**Scap (Sterol regulatory element-binding protein cleavage-activating protein) in Mus musculus**

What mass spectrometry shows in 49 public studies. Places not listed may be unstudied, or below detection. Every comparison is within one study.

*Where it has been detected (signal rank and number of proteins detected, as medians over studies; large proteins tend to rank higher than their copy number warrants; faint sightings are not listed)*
- activated CD4+ T cells	no. 2200 of 4800 (1 study)
- ovary	no. 2500 of 5900 (1 study)
- striatum	no. 2900 of 7800 (1 study)
- cortical GFP-negative cells	no. 2500 of 4700 (1 study)
- IMG microglial cells	no. 3700 of 8300 (1 study)
- testis	no. 4100 of 8900 (2 studies, 3000 to 5300)
- intestinal epithelial cells	no. 3800 of 7300 (1 study)
- liver	no. 3900 of 7200 (13 studies, middle half 3400 to 4900)
- NIH-3T3 cells	no. 3900 of 6800 (1 study)
- spermatogonia	no. 4200 of 7300 (1 study)
- hepatocytes	no. 4400 of 7700 (2 studies, 4000 to 4700)
- B16-F10 cells	no. 4300 of 7400 (1 study)
- CD8+ T cells	no. 4300 of 7200 (2 studies, 4100 to 4500)
- hippocampal neurons	no. 4700 of 8000 (1 study)
- colon epithelium (Mus musculus with Citrobacter rodentium)	no. 4300 of 6300 (1 study)
- brain	no. 5400 of 9900 (1 study)
- round spermatids	no. 4700 of 7000 (1 study)
- cortical neurons	no. 5200 of 8600 (1 study)
- Th2 cells	no. 4900 of 7200 (1 study)
- embryonic fibroblasts	no. 5300 of 7700 (3 studies, 4500 to 6000)
- primary neurons	no. 5800 of 9200 (1 study)
- spinal cord stem cell cultures	no. 5300 of 7700 (1 study)
- colon epithelial cells	no. 5400 of 7700 (1 study)
- kidney	no. 6400 of 11000 (1 study)

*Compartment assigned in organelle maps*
- endoplasmic reticulum	cortical neurons, primary neurons

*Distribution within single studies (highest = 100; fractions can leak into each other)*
- paw skin 100, dorsal root ganglion 22, dorsal spinal cord 13
- fractions of 4T1 cells: motile vesicles 100, blebbisomes 55, large extracellular vesicles 14, 2800 g pellet 13, down to small extracellular vesicles 9

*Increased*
- CD3/CD28 stimulation for 48 h vs not stimulated, Foxk1 knockout, in CD8+ T cells from wild-type mice: 2.5-fold (n=4)
- zygotene vs leptotene spermatocytes, in sorted male germ cells from mouse testis: 5.6-fold (n=3)
- early diplotene vs late pachytene spermatocytes, in sorted male germ cells from mouse testis: 1.9-fold (n=3)

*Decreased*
- CCl4 vs olive oil control, in liver of male C57BL/6 mice: 1.4-fold (n=3)
- hepatocyte Tsc1 knockout with RagA GTP vs wild type, in livers of adult female mice after 24 h fasting: 1.4-fold (n=4)
- high-fat diet vs normal chow diet, in liver of mice: 1.6-fold (n=8)

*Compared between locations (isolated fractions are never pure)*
- MoVes vs small EVs, in extracellular vesicles from mouse 4T1 breast cancer cells: 8.8-fold higher (n=3)
- MoVes vs large EVs, in extracellular vesicles from mouse 4T1 breast cancer cells: 6.1-fold higher (n=3)
- lung vs liver, ZT7, in Mus musculus nuclear extract: quantified only in Liver ZT7 (n=3)

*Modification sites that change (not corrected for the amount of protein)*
- S1050 phosphorylation (Q6GQT6): JAK2 V617F vs wild-type JAK2, both untreated, in mouse Ba/F3 pro-B cells expressing JAK2: quantified only in WT untreated (n=4)
- S1051 phosphorylation (Q6GQT6): human ULK1 re-expression vs vector control, both starved in HBSS, in ULK1/ULK2 double knockout mouse embryonic fibroblasts: 5.2-fold higher (n=5)
- S837 phosphorylation (Q6GQT6): 32 °C vs 37 °C, both in 350 mOsm/l medium, in quiescent primary lung fibroblasts from mice, grown to confluence in culture: 1.6-fold higher (n=2)
- S850 phosphorylation (Q6GQT6): dexamethasone vs untreated, both unstimulated, in mouse 3T3-L1 adipocytes differentiated in culture: 1.7-fold lower (n=4)
- S850 phosphorylation (Q6GQT6): long-acting glucagon analogue vs vehicle, chow diet, in liver of mice: 2.4-fold lower (n=4)
- S850 phosphorylation (Q6GQT6): 32 °C vs 37 °C, both in 350 mOsm/l medium, in quiescent primary lung fibroblasts from mice, grown to confluence in culture: 1.4-fold higher (n=2)
- S934 phosphorylation (Q6GQT6): etoposide (0.5 µM, 4 h) vs untreated, in mouse embryonic stem cells grown in SILAC medium: 1.6-fold higher (n=2)
- S934 phosphorylation (Q6GQT6): long-acting glucagon analogue vs vehicle, chow diet, in liver of mice: 2-fold lower (n=4)
- Y1057 phosphotyrosine (Q6GQT6): Fgfr2 lacking exon 18 vs full-length Fgfr2, in mouse NMuMG mammary epithelial cells stably expressing the indicated construct: 2.2-fold lower (n=3)